**Ubxn2a, UBX domain-containing protein 2A in Mus musculus**

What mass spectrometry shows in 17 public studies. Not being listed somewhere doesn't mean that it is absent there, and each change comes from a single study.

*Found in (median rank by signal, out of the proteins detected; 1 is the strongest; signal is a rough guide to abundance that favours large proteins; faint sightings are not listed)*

heart; no. 2800 of 4700 (2 studies, 2700 to 3000)
B cells; no. 4300 of 7500 (1 study)
brain; no. 4700 of 7700 (2 studies, 3200 to 6200)
CD8+ T cells; no. 4800 of 7900 (1 study)
thalamus; no. 6100 of 8800 (1 study)

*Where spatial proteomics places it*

cytoplasm; liver

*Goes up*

activated vs naive — primary B cells from mouse lymph nodes — quantified only in Activated control (n=3)
anti-IgM + anti-CD40 (40 h) vs naive — B cells purified from lymph nodes of adult C57BL/6 mice — quantified only in IgM + CD40 (n=3)
anti-IgM + anti-CD40 + IL-4 (40 h) vs naive — B cells purified from lymph nodes of adult C57BL/6 mice — quantified only in IgM + CD40 + IL-4 (n=3)
anti-IgM + IL-4 (40 h) vs naive — B cells purified from lymph nodes of adult C57BL/6 mice — quantified only in IgM + IL-4 (n=3)
2i + LIF medium vs serum + LIF medium — 46C mouse embryonic stem cells — 2.5× (n=2)
CCl4 vs olive oil control — liver of male C57BL/6 mice — 1.3× (n=3)
high-fat diet vs normal chow diet — liver of mice — 1.8× (n=8)
IgE and IL-4 vs untreated — cultured primary mouse mast cells — 2.1× (n=4)
IgE and IL-33 vs untreated — cultured primary mouse mast cells — 1.8× (n=4)
IL-4 and IL-33 vs untreated — cultured primary mouse mast cells — 2.7× (n=4)
IgE, IL-4 and IL-33 vs untreated — cultured primary mouse mast cells — 2× (n=4)

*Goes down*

TLR9 ligand added vs none, in wild-type B cells stimulated with anti-IgM and anti-CD40 — splenic CD23+ B cells from mice, purified and stimulated in vitro — 1.5× (n=4)
TLR9 ligand added vs none, in Rock1 knockout B cells stimulated with anti-IgM and anti-CD40 — splenic CD23+ B cells from mice, purified and stimulated in vitro — 1.5× (n=4)
early diplotene vs late pachytene spermatocytes — sorted male germ cells from mouse testis — quantified only in Late pachytene (n=3)

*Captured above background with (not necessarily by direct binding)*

APEX2-CDK3 proximity labeling vs control AAV — biotin-phenol proximity-labeled streptavidin pull-downs from AAV-infected primary mouse cortical neurons — quantified only in APEX2-CDK3 (n=3)

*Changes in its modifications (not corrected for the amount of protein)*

S143 phosphorylation (Q99KJ0): Fgfr2 lacking exon 18 overexpression vs GFP — mouse NMuMG mammary epithelial cells stably expressing the indicated construct — quantified only in GFP control (n=4)
S54 phosphorylation (Q99KJ0): 4OHT induction of cRAF-ErT2 (2 h) vs non-induced, both with DMSO — Erk1-knockout, Erk2-null mouse embryonic stem cells expressing analogue-sensitive Erk2 Q103A and inducible cRAF-ErT2 — 2.4× higher (n=3)
S54 phosphorylation (Q99KJ0): 1-NM-PP1 vs DMSO pretreatment, both with 4OHT induction — Erk1-knockout, Erk2-null mouse embryonic stem cells expressing analogue-sensitive Erk2 Q103A and inducible cRAF-ErT2 — 2.3× lower (n=3)